**MICA (MHC class I polypeptide-related sequence A), Homo sapiens**

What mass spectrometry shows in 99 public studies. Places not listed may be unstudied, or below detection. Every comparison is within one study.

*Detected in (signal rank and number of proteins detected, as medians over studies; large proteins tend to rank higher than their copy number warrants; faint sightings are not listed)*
• IMR-90 cells: rank 920 of 7500 (1 study)
• blastocyst: rank 1100 of 5800 (1 study)
• A549-ACE2 cells (Homo sapiens with Severe acute respiratory syndrome-related coronavirus): rank 2000 of 5700 (1 study)
• U251 cells: rank 2100 of 5400 (1 study)
• A549-ACE2 cells (Homo sapiens with Severe acute respiratory syndrome coronavirus 2): rank 2300 of 5700 (1 study)
• glioblastoma stem cells: rank 1800 of 3400 (1 study)
• A549-ACE2 cells: rank 2300 of 5700 (1 study)
• OV231 cells: rank 2700 of 7200 (1 study)
• HepG2 cells: rank 3000 of 7200 (3 studies, 2900 to 5700)
• A549 cells (Homo sapiens with Influenza A virus): rank 3600 of 8600 (1 study)
• granulosa cells: rank 2400 of 3400 (1 study)
• HEK293 cells: rank 3300 of 6600 (6 studies, 760 to 7500)
• fibroblasts: rank 3600 of 7200 (2 studies, 3400 to 3800)
• HAP1 cells: rank 3900 of 8300 (2 studies, 3000 to 4800)
• AC16 cells (Homo sapiens with Severe acute respiratory syndrome coronavirus 2): rank 2900 of 4400 (1 study)
• RKO cells: rank 3800 of 7100 (2 studies, 3000 to 4500)
• MDA-MB-231 cells: rank 4500 of 9300 (2 studies, 3600 to 5400)
• Calu-3 cells: rank 4100 of 7400 (2 studies, 3700 to 4400)
• OE33 cells: rank 3500 of 5500 (1 study)
• A673 cells: rank 3800 of 6300 (1 study)
• HCT116 cells: rank 4000 of 7300 (12 studies, middle half 2900 to 4800)
• mesenchymal stem cells: rank 3800 of 6300 (1 study)
• SaOS-2 cells: rank 4000 of 7000 (1 study)
• HUVEC-CS cells: rank 3800 of 5900 (1 study)
• blood outgrowth endothelial cells: rank 4600 of 8300 (1 study)
• OV81.2 cells: rank 4300 of 7200 (1 study)
• iPSC-derived macrophages: rank 4900 of 9100 (1 study)
• glioma stem cells: rank 4700 of 8500 (2 studies, 3800 to 5700)
• prostate cancer cells: rank 4800 of 8400 (2 studies, 3600 to 6000)
• melanoma cells: rank 4600 of 7400 (1 study)
• fibroblasts (Homo sapiens with Human betaherpesvirus 5): rank 4400 of 6900 (1 study)
• Calu-3 cells (Homo sapiens with Severe acute respiratory syndrome coronavirus 2): rank 4600 of 7400 (3 studies, 4500 to 4900)
• MD55A3 cells: rank 4700 of 7700 (1 study)
• HT-29 cells: rank 4600 of 7100 (2 studies, 4300 to 4900)
• iPSC-derived astrocytes (Homo sapiens with JC polyomavirus): rank 4800 of 7600 (1 study)
• Ewing sarcoma cells: rank 4800 of 7300 (1 study)
• MDA-MB-468 cells: rank 5900 of 11000 (1 study)
• KYSE-270 cells: rank 5200 of 8300 (1 study)
• MFM223 and MDA-MB-231 cells: rank 4800 of 6900 (1 study)
• GAMG cells: rank 5000 of 7400 (1 study)
• OVCAR-3 cells: rank 5000 of 7300 (1 study)
• HT-1080 cells: rank 5600 of 8900 (1 study)
• SK-MEL-28 cells: rank 6300 of 11000 (1 study)
• U2OS cells: rank 5700 of 8700 (3 studies, 3100 to 7000)
• cardiac endothelial cells: rank 5600 of 8400 (1 study)
• SW480 cells: rank 5500 of 7900 (1 study)
• 1321N1 cells: rank 6600 of 11000 (1 study)
• A375 cells: rank 6100 of 9000 (1 study)
• lung endothelial cells: rank 5900 of 8500 (1 study)
• LS180 cells: rank 7100 of 11000 (1 study)

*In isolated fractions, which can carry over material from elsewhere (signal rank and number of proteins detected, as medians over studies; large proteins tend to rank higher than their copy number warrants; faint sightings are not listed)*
• colorectal cancer organoids, culture medium: rank 160 of 3700 (1 study)
• PANC-1 cells, culture medium: rank 160 of 1200 (1 study)
• MIA PaCa-2 cells, cell surface: rank 250 of 1300 (1 study)
• keratinocytes, culture medium: rank 260 of 1200 (1 study)
• MIA PaCa-2 cells, culture medium: rank 270 of 1100 (1 study)
• N/TERT keratinocytes, cell surface: rank 460 of 2800 (1 study)
• PANC-1 cells, cell surface: rank 370 of 1400 (1 study)
• MDA-MB-231 cells, culture medium: rank 510 of 2500 (2 studies, 200 to 820)
• COLO 205 cells, culture medium: rank 600 of 2200 (1 study)
• LS1034 cells, culture medium: rank 1300 of 5700 (1 study)
• HEK293T cells, extracellular vesicles: rank 1200 of 4200 (1 study)
• IMR-90 cells, soluble fraction: rank 1600 of 7100 (1 study)
• A549 cells, early endosomes (Homo sapiens with Influenza A virus): rank 2200 of 7400 (1 study)

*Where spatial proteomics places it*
• endoplasmic reticulum (UniProt gives cell membrane and cytoplasm): MRC-5 cells, fibroblasts
• plasma membrane: HFFF2 cells, fibroblasts, U2OS cells

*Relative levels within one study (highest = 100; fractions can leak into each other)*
• upper aerodigestive tract cancer cell lines 100, central nervous system cancer cell lines 96, endometrium cancer cell lines 51, soft tissue cancer cell lines 48, down to haematopoietic and lymphoid cancer cell lines 10
• BT-549 cells 100, HCC1954 cells 86, HCC1937 cells 75, HCC1187 cells 73, down to HCC1569 cells 50
• HCC1937 cells 100, BT-549 cells 84, MDA-MB-231 cells 50, MDA-MB-468 cells 50, down to SUM185PE cells 37
• RKO cells 100, HT-29 cells 56, induced pluripotent stem cells 18

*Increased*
• patient-derived GNS166 glioma stem cells cultured as adherent neural stem cell cultures | 5 µM FRB44 vs untreated | 2.7× (n=4)
• patient-derived GNS166 glioma stem cells cultured as adherent neural stem cell cultures | 5 µM FRB56 vs untreated | 2.2× (n=4)
• human HCT116 cells with auxin-inducible degron-tagged UPF1 | auxin-induced UPF1 depletion (24 h) vs DMSO | 1.8× (n=4)
• human HEK293 cells | ATP5F1B knockout vs wild type | 1.5× (n=3)
• extracellular vesicles from human HEK-293T cells | TSPAN2 overexpression vs CD63 overexpression | 1.6× (n=3)
• human HT-1080 fibrosarcoma cells | RSL3 vs vehicle (DMSO) | 1.5× (n=3)
• human K562 leukemia cells | CDS2 knockout vs control sgRNA | quantified only in K562 sgCDS2 (n=4)
• lysosomes isolated by Lyso-IP from human K562 CRISPRi cells (total lysosomal extract) | ATP6V1E1 knockdown vs non-targeting control | 4.9× (n=3)
• membrane proteins from human lung adenocarcinoma cell lines | CL1-5 cell line vs CL1-0 cell line | 2× (n=3)
• mitochondria isolated from human MCF-7 cells | ruxolitinib vs untreated, both in hypoxia (1% O2) | 2.6×
• human MCF7 breast cancer cells | long-term estrogen-deprived (LTED) vs parental, both serum-starved and unstimulated | quantified only in LTED 0 min (n=3)
• human MCF7 breast cancer cells | tamoxifen-resistant (TAMR) vs parental, both serum-starved and unstimulated | quantified only in TAMR 0 min (n=3)
• human MCF7 breast cancer cells | long-term estrogen-deprived (LTED) cells in their own estrogen-free medium vs parental cells in normal medium | 2.5× (n=3)
• human MCF7 breast cancer cells | tamoxifen-resistant (TAMR) cells with 4-hydroxytamoxifen vs parental cells in normal medium | 2.7× (n=3)
• human MCF7 breast cancer cells | long-term estrogen deprivation vs parental regular medium | 3.1× (n=3)
• human MDA-MB-231 breast cancer cells | palbociclib (7 days) vs DMSO, in serum-containing medium | 1.6× (n=2)
• human MDA-MB-231 breast cancer cells | actinomycin D (18 h) vs untreated | 1.6× (n=5)
• human MDA-MB-231 breast cancer cells | WEHI-092 (10 µM, 24 h) vs DMSO | 1.7× (n=5)
• human MDA-MB-231 breast cancer cells | WEHI-092 (24 h) vs DMSO | 1.7× (n=5)
• human MIA PaCa-2 pancreatic cancer cells | hydroxychloroquine vs water control | quantified only in HCQ (n=3)
• human PANC-1 pancreatic cancer cells | RMC-7977 (168 h) vs DMSO | 3.3× (n=3)
• human PaTu-8902 pancreatic cancer cells | 5 uM brequinar (24 h) vs DMSO | 1.5× (n=3)
• small extracellular vesicles from human triple-negative breast cancer cells | chloroquine vs untreated, both in MAP1LC3B knockout | 1.6× (n=2)
• human U251 glioblastoma cells | 10 µM ALGERNON (72 h) vs untreated | 1.7× (n=3)

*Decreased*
• human A431 epidermoid carcinoma cells | gefitinib (24 h) vs untreated, both with BCL6 siRNA | 1.4× (n=3)
• human A549-ACE2 cells | tubercidin vs DMSO, SARS-CoV infected | 2.4× (n=4)
• human Calu-3 cells | SARS-CoV-2 infection (24 h) vs mock | 1.7× (n=3)
• cultured human cells (FamC set) | Torin vs DMSO | 1.7× (n=4)
• cultured human cells (FamB set) | Torin vs DMSO | 1.6× (n=4)
• human HEK293 cells | BI03058451 (1 µM, 24 h) vs DMSO | 1.4× (n=3)
• human HEK293 cells | cycloheximide (100 µg/ml, 24 h) vs DMSO | 1.3× (n=3)
• human HEK293 cells | CC-885 (1 µM, 24 h) vs DMSO | 1.4× (n=3)
• cultured human umbilical vein endothelial cells | interferon gamma vs untreated | quantified only in HUVEC control (n=3)
• human jejunal enteroids derived from adult stem cells | basal-out suspension culture vs Matrigel culture, both in differentiation medium for 6 days | quantified only in Matrigel enteroids (n=4)
• human jejunal enteroids derived from adult stem cells | apical-out suspension culture vs Matrigel culture, both in differentiation medium for 6 days | quantified only in Matrigel enteroids (n=4)
• human NCI-H1944 lung adenocarcinoma cells | IFN-γ (48 h) vs no IFN-γ, both with negative control siRNA | 1.3× (n=3)
• human NCI-H1944 lung adenocarcinoma cells | IFN-γ (24 h) vs no IFN-γ, both with PTP4A1 siRNA | 1.5× (n=3)
• human NCI-H1944 lung adenocarcinoma cells | IFN-γ (48 h) vs no IFN-γ, both with PTP4A1 siRNA | 1.8× (n=3)
• primary proximal tubular epithelial cells cultured from human kidney | hypoxia (1% O2, 24 h) vs normoxia (20% O2, 24 h) | 1.5× (n=3)
• human ReNcell neural stem cells differentiated into neurons | day 3 vs day 0 of neuronal induction, 2D culture | 1.4× (n=2)
• human SW620 colorectal adenocarcinoma cells vs human SW480 colorectal adenocarcinoma cells | SW620 vs SW480 cells | 3.2× (n=3)

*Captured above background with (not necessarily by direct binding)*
• streptavidin pull-downs of surface proximity-biotinylated proteins from human BLM melanoma cells | anti-PD-L1 proximity biotinylation pull-down vs IgG1 isotype control | 3.8× (n=3)
• acyl-biotin exchange pull-downs from human umbilical vein endothelial cells (HUVEC) | hydroxylamine-treated vs no-hydroxylamine control, oleic acid-treated cells | quantified only in OA +HA (n=2)

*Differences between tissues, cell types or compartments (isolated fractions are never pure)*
• Homo sapiens | blood outgrowth endothelial cells vs umbilical vein endothelial cells, both untreated | 3× higher (n=3)
• Homo sapiens | immortalized HCMEC/D3 cells vs primary HBMVEC | 1.6× higher (n=3)
• Homo sapiens | RKO cells vs iPSCs | 5.6× higher (n=3)